Title: Acylcarnitines in bone marrow of male C57BL/6J mice on a normal diet

Bone marrow was collected from adult male C57BL/6J mice fed a standard diet, and acylcarnitines were measured by targeted LC-MS/MS. Acylcarnitines are fatty acids and other acyl groups linked to carnitine, the form in which they are carried into mitochondria for beta-oxidation. Their chain-length pattern gives a readout of how fatty acid and branched-chain amino acid breakdown is proceeding.

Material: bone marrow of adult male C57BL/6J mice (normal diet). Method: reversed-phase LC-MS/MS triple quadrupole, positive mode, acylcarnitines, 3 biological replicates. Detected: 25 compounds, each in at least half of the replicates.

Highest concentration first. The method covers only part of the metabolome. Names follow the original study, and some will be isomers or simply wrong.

Carnitine
CAR 2:0
CAR 16:0
CAR 3:0
CAR 18:1
CAR 4:0
CAR 14:0
CAR 16:0;OH
CAR 16:1
CAR 18:2
CAR 18:2;OH
CAR 5:0
CAR 14:0;OH
CAR 5:0-DC
CAR 12:0;OH
CAR 20:4
CAR 14:1
CAR 12:0
CAR 18:3
CAR 10:0
CAR 8:0
CAR 14:2
CAR 12:1
CAR 10:1
CAR 8:1

Free carnitine dominates, followed by acetylcarnitine (CAR 2:0), which is formed from acetyl-CoA, the end product of beta-oxidation, and buffers excess acetyl-CoA. Among long-chain species, palmitoyl- (CAR 16:0) and oleoylcarnitine (CAR 18:1) are the most abundant, which matches palmitate and oleate being the main fatty acids in mouse tissues. Medium-chain species, saturated and unsaturated, sit at trace levels.